Danio rerio Signal recognition particle subunit SRP54 (srp54)

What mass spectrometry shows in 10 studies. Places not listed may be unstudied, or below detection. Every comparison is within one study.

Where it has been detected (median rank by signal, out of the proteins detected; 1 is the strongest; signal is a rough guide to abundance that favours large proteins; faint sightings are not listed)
- PAC2 cells	rank 1000 of 6400 (1 study)
- liver	rank 1300 of 5200 (1 study)
- eye	rank 980 of 2700 (1 study)
- larval trunk	rank 1700 of 5700 (1 study)
- retina	rank 900 of 1300 (1 study)
- atrium	rank 1800 of 5300 (1 study)
- ventricle	rank 1900 of 5000 (1 study)
- larva	rank 2200 of 6000 (1 study)
- sperm	rank 2500 of 4700 (1 study)
- embryo	rank 2900 of 5700 (2 studies, 2000 to 3800)

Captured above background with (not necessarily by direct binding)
- AHA-labeled (4 mM, 48 h) vs unlabeled control — BONCAT (DBCO-agarose click) pull-downs from whole zebrafish larvae — 9× (n=3)